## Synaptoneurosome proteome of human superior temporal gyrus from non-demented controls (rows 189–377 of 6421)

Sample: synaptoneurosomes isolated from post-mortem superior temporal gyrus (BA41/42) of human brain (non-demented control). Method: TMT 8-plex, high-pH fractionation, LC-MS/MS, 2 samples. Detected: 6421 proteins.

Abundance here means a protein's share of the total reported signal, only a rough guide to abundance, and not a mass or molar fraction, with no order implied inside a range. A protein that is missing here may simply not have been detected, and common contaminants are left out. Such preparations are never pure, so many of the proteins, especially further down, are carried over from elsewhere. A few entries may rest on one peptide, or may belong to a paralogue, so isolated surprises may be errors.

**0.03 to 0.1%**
- NADH dehydrogenase [ubiquinone] 1 alpha subcomplex subunit 10, mitochondrial (A0A087WXC5)
- cDNA FLJ56133, highly similar to Serine/threonine-protein phosphatase 2A 65 kDa regulatory subunit A alpha isoform (A8K7B7)
- Active breakpoint cluster region-related protein (ABR)
- Acetyl-CoA acetyltransferase, mitochondrial (ACAT1)
- ATP-citrate synthase (ACLY)
- Alpha-actinin-2 (ACTN2)
- Disintegrin and metalloproteinase domain-containing protein 22 (ADAM22)
- Alpha-adducin (ADD1)
- S-adenosylhomocysteine hydrolase-like protein 1 (AHCYL1)
- Aldehyde dehydrogenase, mitochondrial (ALDH2)
- Methylmalonate-semialdehyde/malonate-semialdehyde dehydrogenase [acylating], mitochondrial (ALDH6A1)
- Alpha-aminoadipic semialdehyde dehydrogenase (ALDH7A1)
- AP-2 complex subunit alpha-2 (AP2A2)
- AP-2 complex subunit mu (AP2M1)
- AP-3 complex subunit beta-2 (AP3B2)
- AP-3 complex subunit delta-1 (AP3D1)
- ATPase family AAA domain-containing protein 3A (ATAD3A)
- Atlastin-1 (ATL1)
- Plasma membrane calcium-transporting ATPase 1 (ATP2B1)
- ATP synthase peripheral stalk subunit OSCP, mitochondrial (ATP5PO)
- V-type proton ATPase subunit d 1 (ATP6V0D1)
- V-type proton ATPase subunit C 1 (ATP6V1C1)
- V-type proton ATPase subunit H (ATP6V1H)
- Phospholipid-transporting ATPase IA (ATP8A1)
- BAR/IMD domain-containing adapter protein 2 (BAIAP2)
- Brevican core protein (BCAN)
- Breast carcinoma-amplified sequence 1 (BCAS1)
- Cell adhesion molecule 3 (CADM3)
- Calcium-dependent secretion activator 1 (CADPS)
- Calreticulin (CALR)
- Adenylyl cyclase-associated protein 1 (CAP1)
- Adenylyl cyclase-associated protein 2 (CAP2)
- F-actin-capping protein subunit beta (CAPZB)
- Carbonyl reductase [NADPH] 1 (CBR1)
- T-complex protein 1 subunit beta (CCT2)
- T-complex protein 1 subunit gamma (CCT3)
- T-complex protein 1 subunit delta (CCT4)
- T-complex protein 1 subunit epsilon (CCT5)
- T-complex protein 1 subunit zeta (CCT6A)
- T-complex protein 1 subunit eta (CCT7)
- Leukocyte surface antigen CD47 (CD47)
- CD9 antigen (CD9)
- Citron Rho-interacting kinase (CIT)
- Creatine kinase U-type, mitochondrial (CKMT1A)
- CLIP-associating protein 2 (CLASP2)
- Claudin-11 (CLDN11)
- CAP-Gly domain-containing linker protein 2 (CLIP2)
- Cytosolic non-specific dipeptidase (CNDP2)
- Contactin-associated protein-like 2 (CNTNAP2)
- Cytochrome c oxidase subunit 4 isoform 1, mitochondrial (COX4I1)
- Cytochrome c oxidase subunit 6B1 (COX6B1)
- Complexin-2 (CPLX2)
- Dihydropyrimidinase-related protein 1 (CRMP1)
- Alpha-crystallin B chain (CRYAB)
- Ketimine reductase mu-crystallin (CRYM)
- Cysteine and glycine-rich protein 1 (CSRP1)
- Catenin alpha-2 (CTNNA2)
- Catenin beta-1 (CTNNB1)
- Cathepsin D (CTSD)
- Cytoplasmic FMR1-interacting protein 2 (CYFIP2)
- Drebrin (DBN1)
- Serine/threonine-protein kinase DCLK1 (DCLK1)
- N(G),N(G)-dimethylarginine dimethylaminohydrolase 1 (DDAH1)
- Dihydrolipoyllysine-residue acetyltransferase component of pyruvate dehydrogenase complex, mitochondrial (DLAT)
- Disks large homolog 4 (DLG4)
- Auxilin (DNAJC6)
- Dihydropyrimidinase-related protein 3 (DPYSL3)
- Dihydropyrimidinase-related protein 5 (DPYSL5)
- Desmoplakin (DSP)
- Enoyl-CoA hydratase, mitochondrial (ECHS1)
- Early endosome antigen 1 (EEA1)
- Putative elongation factor 1-alpha-like 3 (EEF1A1P5)
- Elongation factor 2 (EEF2)
- EH domain-containing protein 3 (EHD3)
- Band 4.1-like protein 2 (EPB41L2)
- ERC protein 2 (ERC2)
- Fumarate hydratase, mitochondrial (FH)
- Flotillin-2 (FLOT2)
- Fascin (FSCN1)
- Glutaminase kidney isoform, mitochondrial (GLS)
- Glutamine synthetase (GLUL)
- Guanine nucleotide-binding protein G(i) subunit alpha-2 (GNAI2)
- Aspartate aminotransferase, cytoplasmic (GOT1)
- Glycerol-3-phosphate dehydrogenase, mitochondrial (GPD2)
- Neuronal membrane glycoprotein M6-a (GPM6A)
- Neuronal membrane glycoprotein M6-b (GPM6B)
- G protein-regulated inducer of neurite outgrowth 1 (GPRIN1)
- Glutamate receptor 2 (GRIA2)
- GRIP1-associated protein 1 (GRIPAP1)
- Trifunctional enzyme subunit beta, mitochondrial (HADHB)
- Hemoglobin subunit alpha (HBA1)
- Endoplasmin (HSP90B1)
- Heat shock 70 kDa protein 4L (HSPA4L)
- Endoplasmic reticulum chaperone BiP (HSPA5)
- Heat shock protein 105 kDa (HSPH1)
- Huntingtin (HTT)
- Isocitrate dehydrogenase [NAD] subunit beta, mitochondrial (IDH3B)
- Immunoglobulin superfamily member 8 (IGSF8)
- Alpha-internexin (INA)
- IQ motif and SEC7 domain-containing protein 1 (IQSEC1)
- Inositol 1,4,5-trisphosphate-gated calcium channel ITPR1 (ITPR1)
- Kinesin-like protein KIF21A (KIF21A)
- Kinesin heavy chain isoform 5C (KIF5C)
- Kinesin light chain 1 (KLC1)
- Importin subunit beta-1 (KPNB1)
- L-lactate dehydrogenase A chain (LDHA)
- Mitochondrial proton/calcium exchanger protein (LETM1)
- Galectin-1 (LGALS1)
- Lon protease homolog, mitochondrial (LONP1)
- Prolow-density lipoprotein receptor-related protein 1 (LRP1)
- Limbic system-associated membrane protein (LSAMP)
- Amine oxidase [flavin-containing] B (MAOB)
- Myristoylated alanine-rich C-kinase substrate (MARCKS)
- NADP-dependent malic enzyme, mitochondrial (ME3)
- Myelin-oligodendrocyte glycoprotein (MOG)
- Major vault protein (MVP)
- Myosin-14 (MYH14)
- Gamma-soluble NSF attachment protein (NAPG)
- Nck-associated protein 1 (NCKAP1)
- NADH dehydrogenase [ubiquinone] flavoprotein 1, mitochondrial (NDUFV1)
- Neuroplastin (NPTN)
- Neuronal cell adhesion molecule (NRCAM)
- 2-oxoglutarate dehydrogenase-like, mitochondrial (OGDHL)
- Opioid-binding protein/cell adhesion molecule (OPCML)
- Protein disulfide-isomerase (P4HB)
- Platelet-activating factor acetylhydrolase IB subunit beta (PAFAH1B1)
- Paralemmin-1 (PALM)
- Programmed cell death 6-interacting protein (PDCD6IP)
- cGMP-dependent 3',5'-cyclic phosphodiesterase (PDE2A)
- Protein disulfide-isomerase A3 (PDIA3)
- ATP-dependent 6-phosphofructokinase, muscle type (PFKM)
- Prohibitin-2 (PHB2)
- Phosphatidylinositol 4-kinase alpha (PI4KA)
- Plastin-3 (PLS3)
- Liprin-alpha-3 (PPFIA3)
- Protein phosphatase 3 catalytic subunit alpha (PPP3CA)
- Peroxiredoxin-2 (PRDX2)
- Peroxiredoxin-5, mitochondrial (PRDX5)
- Protein kinase C beta type (PRKCB)
- Protein kinase C gamma type (PRKCG)
- Prosaposin (PSAP)
- Protein-tyrosine kinase 2-beta (PTK2B)
- Dihydropteridine reductase (QDPR)
- Ras-related protein Rab-14 (RAB14)
- Ras-related protein Rab-1A (RAB1A)
- Ras-related protein Rab-3A (RAB3A)
- Ras-related protein Rab-6B (RAB6B)
- Ras-related protein Rab-7a (RAB7A)
- Rap1 GTPase-GDP dissociation stimulator 1 (RAP1GDS1)
- Rabphilin-3A (RPH3A)
- Ubiquitin-ribosomal protein eS31 fusion protein (RPS27A)
- Reticulon-1 (RTN1)
- Protein RUFY3 (RUFY3)
- Myotubularin-related protein 5 (SBF1)
- Sodium channel protein type 2 subunit alpha (SCN2A)
- Secernin-1 (SCRN1)
- Succinate dehydrogenase [ubiquinone] flavoprotein subunit, mitochondrial (SDHA)
- Septin-8 (SEPTIN8)
- Septin-9 (SEPTIN9)
- SH3-containing GRB2-like protein 3-interacting protein 1 (SGIP1)
- SH3 and multiple ankyrin repeat domains protein 3 (SHANK3)
- NAD-dependent protein deacetylase sirtuin-2 (SIRT2)
- S-phase kinase-associated protein 1 (SKP1)
- Solute carrier family 12 member 5 (SLC12A5)
- Vesicular glutamate transporter 1 (SLC17A7)
- Excitatory amino acid transporter 1 (SLC1A3)
- Mitochondrial glutamate carrier 1 (SLC25A22)
- Amino acid transporter heavy chain SLC3A2 (SLC3A2)
- Clathrin coat assembly protein AP180 (SNAP91)
- Alpha-synuclein (SNCA)
- Syntaxin-1A (STX1A)
- Synaptic vesicle glycoprotein 2A (SV2A)
- Synaptic vesicle glycoprotein 2B (SV2B)
- Synapsin-2 (SYN2)
- Ras/Rap GTPase-activating protein SynGAP (SYNGAP1)
- Synaptophysin (SYP)
- Transgelin-3 (TAGLN3)
- Transaldolase (TALDO1)
- T-complex protein 1 subunit alpha (TCP1)
- Serotransferrin (TF)
- Tropomyosin alpha-3 chain (TPM3)
- Tubulin polymerization-promoting protein (TPPP)
- Tubulin beta-3 chain (TUBB3)
- Tubulin beta-4A chain (TUBB4A)
- Elongation factor Tu, mitochondrial (TUFM)
- E3 ubiquitin-protein ligase UBR4 (UBR4)
- Cytochrome b-c1 complex subunit 1, mitochondrial (UQCRC1)
- Ubiquitin carboxyl-terminal hydrolase 9X (USP9X)
- Vacuolar protein sorting-associated protein 35 (VPS35)